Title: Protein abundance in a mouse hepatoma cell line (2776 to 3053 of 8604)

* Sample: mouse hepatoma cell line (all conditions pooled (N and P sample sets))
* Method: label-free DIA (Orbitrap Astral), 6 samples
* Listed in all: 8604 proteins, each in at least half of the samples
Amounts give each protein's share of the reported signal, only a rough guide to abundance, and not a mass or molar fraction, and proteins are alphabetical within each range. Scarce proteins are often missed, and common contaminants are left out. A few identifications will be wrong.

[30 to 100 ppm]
* Aacs
* Abcc3
* Abcf2
* Abhd10
* Adam15
* Adcy6
* Adpgk
* Afg1l
* Agk
* Agpat1
* Akt2
* Amfr
* Anapc1
* Ankrd17
* Arfgap2
* Arsb
* Ascc2
* Ash2l
* Asl
* Atp7a
* Atpaf2
* Bin3
* Birc6
* Bola2
* Brix1
* Cavin3
* Cbl
* Cbr4
* Ccdc9
* Ccs
* Cd82
* Cdc123
* Cdc16
* Cdc42bpb
* Cdc42ep1
* Cdc42ep4
* Cdk13
* Cep170
* Chchd6
* Chic2
* Chrac1
* Clasp2
* Clp1
* Clptm1l
* Clybl
* Cmbl
* Cnot3
* Cog5
* Commd5
* Cops7a
* Cox20
* Cplx1/Cplx2
* Csde1
* Csnk1d
* Csnk2a1
* Csnk2a2
* Ctbp1
* Cyc1
* Cyp3a13
* Dab2ip
* Dcaf8
* Denr
* Dgka
* Dhx16
* Dimt1
* Dnajc9
* Ears2
* Ecscr
* Eif2b5
* Elac2
* Eml4
* Epb41
* Ern1
* Esf1
* Etv6
* Fam76b
* Fam98a
* Fhl1
* Foxk2
* Foxred1
* Fto
* Gas6
* Gbf1
* Gcc2
* Gfm2
* Golga5
* Gosr1
* Gpc4
* Gtpbp3
* Gys1
* Hnrnph3
* Hook3
* Hs2st1
* Hspa13
* Ift56
* Irf2bpl
* Irgq
* Isoc2a
* Itgb5
* Kctd5
* Kdm5a
* Kif2a
* Kifc5b
* Klf3
* Lancl1
* Ldah
* Ldhd
* Ldlr
* Lman2l
* Lrrc41
* Lrrc8c
* Ltv1
* Lyrm9
* Magt1
* Mapk14
* Mcat
* Mcc
* Med15
* Mettl1
* Mfap1a/Mfap1b
* Mgst2
* Mien1
* Mlkl
* Mprip
* Mpzl2
* Mrpl14
* Mrpl34
* Mrps7
* Mta1
* Mug1
* Myo1e
* N4bp2l2
* Naa35
* Nabp1
* Ndc1
* Ndufb2
* Necap1
* Nelfcd
* Neu1
* Nfkbib
* Nhlrc2
* Nhsl3
* Nisch
* Nol9
* Nop10
* Nr3c1
* Nrdc
* Nrm
* Nsmce2
* Nt5dc3
* Nup42
* Orc3
* Otud4
* Oxsm
* Oxsr1
* Pard6b
* Parn
* Pars2
* Pcid2
* Pcnp
* Pdcd6
* Pdpk1
* Pdrg1
* Pfkl
* Pgs1
* Phf14
* Phip
* Pigt
* Pitpnb
* Pla2g15
* Pnkp
* Pogz
* Pold1
* Polr2h
* Polrmt
* Pom121
* Pon3
* Pou2f1
* Ppl
* Ppm1b
* Ppp4r3a
* Prp4k
* Ptgr1
* Ptgr2
* Ptms
* Ptpn23
* Ptrh2
* Pum1
* Pum2
* Pus10
* Qdpr
* Rab34
* Rab3d
* Rab5if
* Rabggtb
* Rai1
* Ralgapb
* Rbbp5
* Rbm12
* Rbm17
* Rbm22
* Rfc5
* Rnf121
* Rnf126
* Rnf128
* Rnf40
* Rp2
* Rpap3
* Rpe
* Rprd2
* Rufy2
* S100pbp
* Sap130
* Sdc4
* Sdhaf2
* Sdhc
* Sec24a
* Senp3
* Sf3b6
* Shoc2
* Slc12a4
* Slc25a20
* Slc35b3
* Slc39a4
* Slc4a1ap
* Slc4a4
* Slc4a7
* Smarcd1
* Smpd4
* Snap29
* Sort1
* Spag7
* Specc1l
* Spint2
* Spryd4
* Spty2d1
* Stau1
* Stbd1
* Stra6
* Suds3
* Surf6
* Svil
* Taf7
* Tars2
* Tbc1d15
* Tbcb
* Tceal5
* Thumpd3
* Tmem167a
* Tmem176b
* Tpcn1
* Trappc3
* Trmt1
* Trmt1l
* Txnrd2
* Uba6
* Ube2e3
* Ubl5
* Ubtd1
* Ubxn4
* Usp15
* Usp19
* Utp23
* Vamp4
* Vars2
* Vcpip1
* Vldlr
* Vps11
* Wars2
* Wdr11
* Wdr74
* Wdr77
* Xpo4
* Yrdc
* Ythdc1
* Ythdf3
* Zbtb7a
* Zmym5